pcxb (Pyruvate carboxylase), Danio rerio

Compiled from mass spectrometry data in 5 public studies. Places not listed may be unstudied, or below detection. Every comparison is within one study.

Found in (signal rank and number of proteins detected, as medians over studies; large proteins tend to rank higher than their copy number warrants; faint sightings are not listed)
liver	rank 270 of 3000 (2 studies, 250 to 300)
embryo	rank 720 of 1500 (1 study)
gastrointestinal tract	rank 1200 of 1700 (1 study)
larval trunk	rank 2300 of 5700 (1 study)